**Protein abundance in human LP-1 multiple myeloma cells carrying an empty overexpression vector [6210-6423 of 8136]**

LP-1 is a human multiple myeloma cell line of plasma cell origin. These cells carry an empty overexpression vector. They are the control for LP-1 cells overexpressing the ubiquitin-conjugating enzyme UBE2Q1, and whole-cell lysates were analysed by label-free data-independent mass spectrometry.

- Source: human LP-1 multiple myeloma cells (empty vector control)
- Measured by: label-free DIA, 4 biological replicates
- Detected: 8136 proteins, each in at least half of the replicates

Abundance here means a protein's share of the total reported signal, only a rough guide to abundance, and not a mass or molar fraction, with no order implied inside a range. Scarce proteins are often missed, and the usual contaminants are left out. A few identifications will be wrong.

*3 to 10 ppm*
Mitochondrial potassium channel ATP-binding subunit (ABCB8) [Q9NUT2]; Acyl-CoA-binding domain-containing protein 7 (ACBD7) [Q8N6N7]; Actin maturation protease (ACTMAP) [Q5BKX5]; Disintegrin and metalloproteinase domain-containing protein 17 (ADAM17) [P78536]; Double-stranded RNA-specific editase 1 (ADARB1) [P78563]; Activity-dependent neuroprotector homeobox protein 2 (ADNP2) [Q6IQ32]; AF4/FMR2 family member 1 (AFF1) [P51825]; Alpha-ketoglutarate-dependent dioxygenase alkB homolog 3 (ALKBH3) [Q96Q83]; Activating molecule in BECN1-regulated autophagy protein 1 (AMBRA1) [Q9C0C7]; AP-1 complex subunit gamma-like 2 (AP1G2) [O75843]; DNA dC->dU-editing enzyme APOBEC-3F (APOBEC3F) [Q8IUX4]; Rho guanine nucleotide exchange factor 26 (ARHGEF26) [Q96DR7]; AT-rich interactive domain-containing protein 5A (ARID5A) [Q03989]; Armadillo-like helical domain-containing protein 3 (ARMH3) [Q5T2E6]; Alpha-tubulin N-acetyltransferase 1 (ATAT1) [Q5SQI0]; V-type proton ATPase 116 kDa subunit a 2 (ATP6V0A2) [Q9Y487]; Beta-1,4-galactosyltransferase 3 (B4GALT3) [O60512]; Transcription regulator protein BACH2 (BACH2) [Q9BYV9]; BCLAF1 and THRAP3 family member 3 (BCLAF3) [A2AJT9]; Bridging integrator 2 (BIN2) [Q9UBW5]; BLOC-1-related complex subunit 7 (BORCS7) [Q96B45]; UPF0711 protein C18orf21 (C18orf21) [Q32NC0]; UPF0729 protein C18orf32 (C18orf32) [Q8TCD1].
Leydig cell tumor 10 kDa protein homolog (C19orf53) [Q9UNZ5]; UPF0669 protein C6orf120 (C6orf120) [Q7Z4R8]; UPF0415 protein C7orf25 (C7orf25) [Q9BPX7]; Guided entry of tail-anchored proteins factor CAMLG (CAMLG) [P49069]; Caskin-1 (CASKIN1) [Q8WXD9]; Coiled-coil domain-containing protein 106 (CCDC106) [Q9BWC9]; Coiled-coil domain-containing protein 28A (CCDC28A) [Q8IWP9]; Thyroid transcription factor 1-associated protein 26 (CCDC59) [Q9P031]; Coiled-coil domain-containing protein 77 (CCDC77) [Q9BR77]; C-C motif chemokine 5 (CCL5) [P13501]; Centromere-associated protein E (CENPE) [Q02224]; Centromere protein S (CENPS) [Q8N2Z9]; Centromere protein T (CENPT) [Q96BT3]; Centrosomal protein of 170 kDa protein B (CEP170B) [Q9Y4F5]; Centrosomal protein of 55 kDa (CEP55) [Q53EZ4]; C-type lectin domain family 7 member A (CLEC7A) [Q9BXN2]; Cap-specific mRNA (nucleoside-2'-O-)-methyltransferase 2 (CMTR2) [Q8IYT2]; Metal transporter CNNM4 (CNNM4) [Q6P4Q7]; Consortin (CNST) [Q6PJW8]; Coordinator of PRMT5 and differentiation stimulator (COPRS) [Q9NQ92]; Protein cramped-like (CRAMP1) [Q96RY5]; Cancer/testis antigen 2 (CTAG2) [O75638]; Catenin delta-1 (CTNND1) [O60716].
Cathepsin O (CTSO) [P43234]; Cytochrome b5 reductase 4 (CYB5R4) [Q7L1T6]; Cytochrome P450 20A1 (CYP20A1) [Q6UW02]; Disheveled-associated activator of morphogenesis 1 (DAAM1) [Q9Y4D1]; Sphingolipid delta(4)-desaturase DES1 (DEGS1) [O15121]; DENN domain-containing protein 3 (DENND3) [A2RUS2]; DNA fragmentation factor subunit beta (DFFB) [O76075]; Deoxyguanosine kinase, mitochondrial (DGUOK) [Q16854]; Probable ATP-dependent RNA helicase DHX40 (DHX40) [Q8IX18]; Distal membrane-arm assembly complex protein 1 (DMAC1) [Q96GE9]; Protein kintoun (DNAAF2) [Q9NVR5]; Dipeptidyl peptidase 8 (DPP8) [Q6V1X1]; Dual specificity protein phosphatase 22 (DUSP22) [Q9NRW4]; Transcription factor E2F8 (E2F8) [A0AVK6]; ELL-associated factor 2 (EAF2) [Q96CJ1]; Protein EFR3 homolog A (EFR3A) [Q14156]; Engulfment and cell motility protein 2 (ELMO2) [Q96JJ3]; ETS translocation variant 3 (ETV3) [P41162]; Protein FAM117A (FAM117A) [Q9C073]; Protein FAM118A (FAM118A) [Q9NWS6]; Protein FAM53C (FAM53C) [Q9NYF3]; Protein FAM76A (FAM76A) [Q8TAV0]; FAST kinase domain-containing protein 1, mitochondrial (FASTKD1) [Q53R41].
F-box/LRR-repeat protein 20 (FBXL20) [Q96IG2]; FYVE, RhoGEF and PH domain-containing protein 4 (FGD4) [Q96M96]; FHF complex subunit HOOK-interacting protein 1B (FHIP1B) [Q8N612]; Four and a half LIM domains protein 1 (FHL1) [Q13642]; Polyphosphoinositide phosphatase (FIG4) [Q92562]; Forkhead box protein P4 (FOXP4) [Q8IVH2]; Fibronectin type III and SPRY domain-containing protein 1 (FSD1) [Q9BTV5]; GA-binding protein subunit beta-1 (GABPB1) [Q06547]; GA-binding protein subunit beta-2 (GABPB2) [Q8TAK5]; G antigen 13 (GAGE13) [Q4V321]; Polypeptide N-acetylgalactosaminyltransferase 3 (GALNT3) [Q14435]; GATA zinc finger domain-containing protein 1 (GATAD1) [Q8WUU5]; Ganglioside-induced differentiation-associated protein 1 (GDAP1) [Q8TB36]; Glutaminase liver isoform, mitochondrial (GLS2) [Q9UI32]; Guanine nucleotide-binding protein G(I)/G(S)/G(O) subunit gamma-10 (GNG10) [P50151]; Vasculin (GPBP1) [Q86WP2]; Vasculin-like protein 1 (GPBP1L1) [Q9HC44]; Biotin--protein ligase (HLCS) [P50747]; Estradiol 17-beta-dehydrogenase 11 (HSD17B11) [Q8NBQ5]; Hematopoietic SH2 domain-containing protein (HSH2D) [Q96JZ2]; Serine protease HTRA1 (HTRA1) [Q92743]; Zinc finger protein Pegasus (IKZF5) [Q9H5V7]; Inhibitor of growth protein 1 (ING1) [Q9UK53].
Inhibitor of growth protein 5 (ING5) [Q8WYH8]; Junctional sarcoplasmic reticulum protein 1 (JSRP1) [Q96MG2]; Kelch repeat and BTB domain-containing protein 8 (KBTBD8) [Q8NFY9]; BTB/POZ domain-containing protein KCTD18 (KCTD18) [Q6PI47]; BTB/POZ domain-containing protein KCTD5 (KCTD5) [Q9NXV2]; Uncharacterized protein KIAA0930 (KIAA0930) [Q6ICG6]; KICSTOR complex protein kaptin (KPTN) [Q9Y664]; Lysosome-associated membrane glycoprotein 5 (LAMP5) [Q9UJQ1]; Protein LRATD2 (LRATD2) [Q96KN1]; Leucine-rich repeat-containing protein 14 (LRRC14) [Q15048]; Melanoma-associated antigen 6 (MAGEA6) [P43360]; S-adenosylmethionine synthase isoform type-1 (MAT1A) [Q00266]; Muscleblind-like protein 2 (MBNL2) [Q5VZF2]; Membrane-bound glycerophospholipid O-acyltransferase 2 (MBOAT2) [Q6ZWT7]; MBT domain-containing protein 1 (MBTD1) [Q05BQ5]; Mitochondrial calcium uniporter regulator 1 (MCUR1) [Q96AQ8]; RNA-binding protein MEX3A (MEX3A) [A1L020]; RNA-binding protein MEX3D (MEX3D) [Q86XN8]; Methylated-DNA--protein-cysteine methyltransferase (MGMT) [P16455]; MICOS complex subunit MIC10 (MICOS10) [Q5TGZ0]; Protein AF1q (MLLT11) [Q13015]; Adenylyltransferase and sulfurtransferase MOCS3 (MOCS3) [O95396]; MORF4 family-associated protein 1 (MRFAP1) [Q9Y605].
Large ribosomal subunit protein mL51 (MRPL51) [Q4U2R6]; NADH-ubiquinone oxidoreductase chain 5 (MT-ND5) [P03915]; Metallothionein-1X (MT1X) [P80297]; 5-formyltetrahydrofolate cyclo-ligase (MTHFS) [P49914]; Maturin (MTURN) [Q8N3F0]; Mitochondrial ubiquitin ligase activator of NFKB 1 (MUL1) [Q969V5]; Myosin light chain kinase, smooth muscle (MYLK) [Q15746]; Myosin light chain kinase family member 4 (MYLK4) [Q86YV6]; Unconventional myosin-If (MYO1F) [O00160]; Glutamine-dependent NAD(+) synthetase (NADSYN1) [Q6IA69]; NADH dehydrogenase [ubiquinone] 1 alpha subcomplex subunit 1 (NDUFA1) [O15239]; NACHT, LRR and PYD domains-containing protein 1 (NLRP1) [Q9C000]; Probable aminopeptidase NPEPL1 (NPEPL1) [Q8NDH3]; Protein N-terminal asparagine amidohydrolase (NTAN1) [Q96AB6]; Nucleoside diphosphate-linked moiety X motif 6 (NUDT6) [P53370]; Oxysterol-binding protein-related protein 2 (OSBPL2) [Q9H1P3]; Osteopetrosis-associated transmembrane protein 1 (OSTM1) [Q86WC4]; Oxidoreductase-like domain-containing protein 1 (OXLD1) [Q5BKU9]; Protein kinase C and casein kinase substrate in neurons protein 1 (PACSIN1) [Q9BY11]; PAN2-PAN3 deadenylation complex catalytic subunit PAN2 (PAN2) [Q504Q3]; Bifunctional 3'-phosphoadenosine 5'-phosphosulfate synthase 2 (PAPSS2) [O95340]; Protein mono-ADP-ribosyltransferase PARP12 (PARP12) [Q9H0J9]; POZ-, AT hook-, and zinc finger-containing protein 1 (PATZ1) [Q9HBE1].
Polycomb group RING finger protein 6 (PCGF6) [Q9BYE7]; Programmed cell death protein 7 (PDCD7) [Q8N8D1]; 6-phosphofructo-2-kinase/fructose-2,6-bisphosphatase 2 (PFKFB2) [O60825]; Progesterone-induced-blocking factor 1 (PIBF1) [Q8WXW3]; Pleckstrin homology domain-containing family H member 3 (PLEKHH3) [Q7Z736]; Pleckstrin homology domain-containing family M member 2 (PLEKHM2) [Q8IWE5]; Calcium-independent phospholipase A2-gamma (PNPLA8) [Q9NP80]; DNA polymerase iota (POLI) [Q9UNA4]; DNA polymerase kappa (POLK) [Q9UBT6]; Ribonuclease P/MRP protein subunit POP5 (POP5) [Q969H6]; Serine/threonine-protein phosphatase 2A 56 kDa regulatory subunit beta isoform (PPP2R5B) [Q15173]; 5'-AMP-activated protein kinase subunit beta-2 (PRKAB2) [O43741]; cAMP-dependent protein kinase type I-beta regulatory subunit (PRKAR1B) [P31321]; cAMP-dependent protein kinase type II-beta regulatory subunit (PRKAR2B) [P31323]; Glutamine and serine-rich protein 1 (QSER1) [Q2KHR3]; R3H and coiled-coil domain-containing protein 1 (R3HCC1) [Q9Y3T6]; DNA repair protein RAD51 homolog 3 (RAD51C) [O43502]; Ral GTPase-activating protein subunit alpha-1 (RALGAPA1) [Q6GYQ0]; Putative ribosome-binding factor A, mitochondrial (RBFA) [Q8N0V3]; RNA-binding protein 38 (RBM38) [Q9H0Z9]; RNA-binding protein 47 (RBM47) [A0AV96]; DNA-binding protein RFXANK (RFXANK) [O14593]; RANBP2-like and GRIP domain-containing protein 1 (RGPD1/RGPD2) [P0DJD0].
S100P-binding protein (S100PBP) [Q96BU1]; Protein-associating with the carboxyl-terminal domain of ezrin (SCYL3) [Q8IZE3]; Syndecan-2 (SDC2) [P34741]; Selenoprotein K (SELENOK) [Q9Y6D0]; Sideroflexin-4 (SFXN4) [Q6P4A7]; SH3 domain-binding glutamic acid-rich-like protein 2 (SH3BGRL2) [Q9UJC5]; SH3 and PX domain-containing protein 2A (SH3PXD2A) [Q5TCZ1]; Homeobox protein SIX4 (SIX4) [Q9UIU6]; Natural resistance-associated macrophage protein 2 (SLC11A2) [P49281]; Sodium-dependent phosphate transporter 1 (SLC20A1) [Q8WUM9]; Neutral amino acid transporter 9 (SLC38A9) [Q8NBW4]; Mothers against decapentaplegic homolog 5 (SMAD5) [Q99717]; Guanine nucleotide exchange protein SMCR8 (SMCR8) [Q8TEV9]; U11/U12 small nuclear ribonucleoprotein 48 kDa protein (SNRNP48) [Q6IEG0]; SAM pointed domain-containing Ets transcription factor (SPDEF) [O95238]; Protein phosphatase Slingshot homolog 2 (SSH2) [Q76I76]; Serine/threonine-protein kinase 17A (STK17A) [Q9UEE5]; Synaptojanin-1 (SYNJ1) [O43426]; Transport and Golgi organization protein 2 homolog (TANGO2) [Q6ICL3]; Serine/threonine-protein kinase TAO2 (TAOK2) [Q9UL54]; Threonine aspartase 1 (TASP1) [Q9H6P5]; Transcription factor E2-alpha (TCF3) [P15923]; TCF3 fusion partner (TFPT) [P0C1Z6].
Protein THEMIS2 (THEMIS2) [Q5TEJ8]; Metalloproteinase inhibitor 1 (TIMP1) [P01033]; Transmembrane protein 161A (TMEM161A) [Q9NX61]; Mechanosensitive cation channel TMEM63A (TMEM63A) [O94886]; Tumor necrosis factor alpha-induced protein 8 (TNFAIP8) [O95379]; Quinone oxidoreductase PIG3 (TP53I3) [Q53FA7]; Tripartite motif-containing protein 44 (TRIM44) [Q96DX7]; Pseudouridylate synthase TRUB2, mitochondrial (TRUB2) [O95900]; Testis-specific Y-encoded-like protein 2 (TSPYL2) [Q9H2G4]; Tetratricopeptide repeat protein 28 (TTC28) [Q96AY4]; Tubulin alpha chain-like 3 (TUBAL3) [A6NHL2]; Twinkle mtDNA helicase (TWNK) [Q96RR1]; tRNA wybutosine-synthesizing protein 5 (TYW5) [A2RUC4]; Ubiquitin D (UBD) [O15205]; Ubiquitin-conjugating enzyme E2 J2 (UBE2J2) [Q8N2K1]; Ubinuclein-2 (UBN2) [Q6ZU65]; Ubiquitin-conjugating enzyme E2 variant 3 (UEVLD) [Q8IX04]; Ubiquinol-cytochrome c reductase complex assembly factor 4 (UQCC4) [Q4G0I0]; Ubiquitin carboxyl-terminal hydrolase 38 (USP38) [Q8NB14]; UDP-glucuronic acid decarboxylase 1 (UXS1) [Q8NBZ7]; Guanine nucleotide exchange factor VAV3 (VAV3) [Q9UKW4]; Whirlin (WHRN) [Q9P202]; DNA repair protein complementing XP-C cells (XPC) [Q01831].
Protein YIF1A (YIF1A) [O95070]; Zinc finger and BTB domain-containing protein 44 (ZBTB44) [Q8NCP5]; Protein archease (ZBTB8OS) [Q8IWT0]; Zinc finger E-box-binding homeobox 1 (ZEB1) [P37275]; Zinc finger protein 131 (ZNF131) [P52739]; Zinc finger protein 414 (ZNF414) [Q96IQ9]; Zinc finger protein 581 (ZNF581) [Q9P0T4].